# PA1068 (Probable heat shock protein (Hsp90 family)) in Pseudomonas aeruginosa [Q9I4Q6]

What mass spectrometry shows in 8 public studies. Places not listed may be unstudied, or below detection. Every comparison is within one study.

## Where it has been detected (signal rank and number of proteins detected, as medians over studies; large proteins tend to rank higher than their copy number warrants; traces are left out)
cultured cells (Pseudomonas aeruginosa with Pseudomonas phage WCHPA-P1): rank 850 of 3400 (1 study)
cultured cells: rank 880 of 3500 (6 studies, 500 to 1200)
cultured cells (Pseudomonas aeruginosa with Pseudomonas phage phiKZ): rank 990 of 3000 (2 studies, 690 to 1300)
intracellular in epithelial cells (Pseudomonas aeruginosa with Homo sapiens): rank 2100 of 4200 (1 study)

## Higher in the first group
carbenicillin (4 h) vs untreated 4 h control, in Pseudomonas aeruginosa clinical isolate LESB58 grown in cation-adjusted Mueller-Hinton broth: 4.1× (n=4)